== Cytochrome P450 705A12 (CYP705A12), Arabidopsis thaliana ==

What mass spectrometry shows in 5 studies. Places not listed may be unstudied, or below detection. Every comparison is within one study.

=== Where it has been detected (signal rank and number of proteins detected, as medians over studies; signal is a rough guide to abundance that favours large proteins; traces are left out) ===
root  rank 1800 of 7600 (3 studies, 1500 to 1900)

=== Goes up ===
low phosphate with jasmonic acid vs control medium, in chromatin-enriched fraction of 5-day-old etiolated Arabidopsis thaliana Col-0 seedling shoots: quantified only in WT low Pi+JA (n=3)
jasmonic acid vs control medium, in chromatin-enriched fraction of 5-day-old etiolated Arabidopsis thaliana al6 mutant seedling shoots: quantified only in al6 JA (n=3)
nitrogen starvation vs control with nitrogen, in Arabidopsis thaliana Col-0 plants: 4.4x (n=4)
nitrogen starvation vs control with nitrogen, in atg5 knockout, in Arabidopsis thaliana plants: 11x (n=4)
nitrogen starvation vs control with nitrogen, in atg8 nine-gene mutant, in Arabidopsis thaliana plants: 2.8x (n=4)